Title: Slfn8 – Schlafen family member 8 in Mus musculus [B1ARD8]

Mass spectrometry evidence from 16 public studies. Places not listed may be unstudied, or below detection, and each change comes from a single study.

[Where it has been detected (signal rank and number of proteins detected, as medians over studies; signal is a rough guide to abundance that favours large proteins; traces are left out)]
* bone marrow-derived macrophages	no. 2400 of 7200 (2 studies, 1200 to 3600)
* IMG microglial cells	no. 3200 of 8100 (1 study)
* CD8+ T cells	no. 4200 of 6800 (2 studies, 3400 to 4900)
* Ba/F3 cells	no. 3900 of 5700 (1 study)
* pluripotent stem cells	no. 4500 of 7000 (1 study)
* spinal cord macrophages	no. 5100 of 8400 (1 study)

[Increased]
* Eif4a1 knockout vs wild type — splenic B cells from Cd23-cre mice activated for 24 h on CD40L-expressing feeder cells with IL-4 — 6.6× (n=3)
* LPS + IL-4 stimulation vs naive — primary B cells from mouse lymph nodes, activated in culture — 8.4× (n=3)
* LPS and IL-4 (24 h) vs naive — CD19+ B cells sorted from lymph nodes of adult C57BL/6 mice — 5.6× (n=3)
* anti-CD40 + IL-4 (40 h) vs naive — B cells purified from lymph nodes of adult C57BL/6 mice — 2.5× (n=3)
* anti-IgM (40 h) vs naive — B cells purified from lymph nodes of adult C57BL/6 mice — 2.4× (n=3)
* anti-IgM + anti-CD40 (40 h) vs naive — B cells purified from lymph nodes of adult C57BL/6 mice — 3.6× (n=3)
* Compound 27 Elovl1 inhibitor (5 days) vs vehicle — cytoplasmic fraction of bone marrow cells from INR leukemic mice co-cultured with bone marrow endothelial cells — 1.8× (n=3)
* LPS (6 h) vs untreated, wild type — bone marrow-derived macrophages from mice — quantified only in WT LPS 6h (n=3)
* LPS (10 ng/ml, 24 h) vs untreated — bone marrow-derived macrophages differentiated in vitro with M-CSF from C57BL/6J mice — 5.6× (n=4)
* PD184352 (2 uM) vs no inhibitor, both GP33-stimulated for 24 h — CD8 T cells sorted from lymph nodes of P14 TCR-transgenic mice after in vitro peptide stimulation — 2.3× (n=3)
* poly(I:C) (10 µg/ml, 24 h) vs untrained — macrophages differentiated in culture from mouse Hoxb8 progenitors with M-CSF — quantified only in poly(I:C) (n=4)
* CpG vs mock — MutuDC dendritic cell line from mouse — quantified only in CpG (n=3)

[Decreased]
* LPS plus dexamethasone vs LPS alone (24 h) — bone marrow-derived macrophages differentiated in vitro with M-CSF from C57BL/6J mice — 1.7× (n=4)